**rpoD – RNA polymerase sigma factor RpoD, Pseudomonas aeruginosa**

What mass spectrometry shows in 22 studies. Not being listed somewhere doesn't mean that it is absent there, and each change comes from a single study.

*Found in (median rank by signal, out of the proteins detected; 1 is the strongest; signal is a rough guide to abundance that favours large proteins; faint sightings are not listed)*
cultured cells (Pseudomonas aeruginosa with Pseudomonas phage phiKZ) [rank 120 of 3000 (2 studies, 100 to 130)]
cultured cells (Pseudomonas aeruginosa with Pseudomonas phage WCHPA-P1) [rank 130 of 3400 (1 study)]
cultured cells [rank 200 of 2700 (16 studies, middle half 150 to 260)]
intracellular in epithelial cells (Pseudomonas aeruginosa with Homo sapiens) [rank 280 of 4200 (1 study)]
cultured cells (Pseudomonas aeruginosa with Achromobacter xylosoxidans) [rank 450 of 840 (1 study)]
pellicle biofilm [rank 1000 of 1800 (1 study)]

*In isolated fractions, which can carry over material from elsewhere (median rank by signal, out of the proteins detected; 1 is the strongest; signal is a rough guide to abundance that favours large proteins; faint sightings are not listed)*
cultured cells, polyphosphate granule-enriched pellet [rank 130 of 720 (1 study)]
cultured cells, soluble fraction [rank 240 of 2200 (1 study)]
cultured cells, extracellular vesicles [rank 220 of 1500 (2 studies, 210 to 230)]
cultured cells, cell surface [rank 180 of 930 (1 study)]

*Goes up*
nutrient-replete growth vs 48 h nitrogen starvation [Pseudomonas aeruginosa UCBPP-PA14 cells in MOPS minimal medium]: 1.7x (n=4)